== UL54 – DNA polymerase catalytic subunit in Human cytomegalovirus ==

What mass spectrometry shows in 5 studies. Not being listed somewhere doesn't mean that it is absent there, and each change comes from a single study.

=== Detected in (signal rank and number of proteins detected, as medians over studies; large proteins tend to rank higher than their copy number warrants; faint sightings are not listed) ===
• fibroblasts (Homo sapiens with Human betaherpesvirus 5) [#180 of 6900 (1 study)]
• HFFF2 cells (Homo sapiens with Human betaherpesvirus 5) [#380 of 6800 (1 study)]
• HFFF-TERT fibroblasts (Homo sapiens with Human betaherpesvirus 5) [#390 of 7000 (2 studies, 230 to 540)]
• fibroblasts (Homo sapiens with human cytomegalovirus) [#700 of 6600 (1 study)]
• HFFF-TERT fibroblasts (Homo sapiens with human cytomegalovirus) [#2600 of 5800 (1 study)]